Title: metK, S-adenosylmethionine synthase, Bacillus subtilis

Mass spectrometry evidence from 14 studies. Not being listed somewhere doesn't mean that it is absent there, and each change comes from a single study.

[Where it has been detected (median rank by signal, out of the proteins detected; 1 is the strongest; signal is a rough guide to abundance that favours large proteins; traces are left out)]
pellicle biofilm [#78 of 2500 (1 study)]
cultured cells [#130 of 1600 (9 studies, middle half 100 to 180)]
spores [#190 of 1500 (2 studies, 160 to 210)]
spores and germinating cells [#250 of 1500 (1 study)]

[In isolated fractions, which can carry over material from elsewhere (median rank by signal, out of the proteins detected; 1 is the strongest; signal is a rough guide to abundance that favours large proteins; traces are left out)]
cultured cells, soluble fraction [#48 of 1700 (1 study)]
cultured cells, cytosol [#220 of 1100 (1 study)]

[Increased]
ymcA deletion vs wild type, before heat shock [Bacillus subtilis cultures grown in LB medium at 37 °C]: 2× (n=3)
ymcA deletion vs wild type, 60 min after shift to 54 °C [Bacillus subtilis cultures grown in LB medium at 37 °C]: 2.2× (n=3)
ymcA deletion vs wild type, late exponential phase [Bacillus subtilis 168 cells grown in LB]: 2.2× (n=4)
ymcA deletion vs (p)ppGpp0 parent, late exponential phase [Bacillus subtilis 168 cells grown in LB]: 2.3× (n=4)

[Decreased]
3% ethanol (60 min) vs untreated [Bacillus subtilis PY79 wild-type cells]: 1.8× (n=3)
3% ethanol (60 min) vs untreated, in stressosome deletion strain [Bacillus subtilis PY79 cells with clean deletion of rsbRA-rsbS and all other stressosome components]: 2× (n=3)
3% ethanol (60 min) vs untreated, in rsbRA/rsbS stop-codon strain [Bacillus subtilis PY79 cells with stop codons in rsbRA and rsbS and deletion of other stressosome components]: 1.7× (n=3)
60 min at 54 °C vs before heat shock, wild type [Bacillus subtilis cultures grown in LB medium at 37 °C]: 1.6× (n=3)
60 min at 54 °C vs before heat shock, ymcA deletion [Bacillus subtilis cultures grown in LB medium at 37 °C]: 1.5× (n=3)